# Pseudomonas putida pykA, Pyruvate kinase

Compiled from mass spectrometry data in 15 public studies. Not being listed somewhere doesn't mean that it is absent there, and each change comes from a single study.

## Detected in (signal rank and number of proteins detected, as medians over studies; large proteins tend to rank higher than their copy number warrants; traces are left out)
* cultured cells; rank 140 of 2000 (14 studies, middle half 100 to 180)

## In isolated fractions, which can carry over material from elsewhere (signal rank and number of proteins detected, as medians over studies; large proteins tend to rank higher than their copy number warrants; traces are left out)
* cultured cells, membranes; rank 86 of 2400 (1 study)

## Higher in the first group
* membrane-enriched fraction of cultured Pseudomonas putida BIRD-1 ΔaepXVW mutant cells | 2-aminoethylphosphonate as sole phosphorus source vs low phosphate | 1.7x (n=3)
* engineered Pseudomonas putida KT2440 strain 2162 cells | gacA deletion vs parent strain | 1.6x (n=4)

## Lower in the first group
* Pseudomonas putida KT2440 wild-type strain cultures | acetate vs glucose as carbon source | 2.1x (n=3)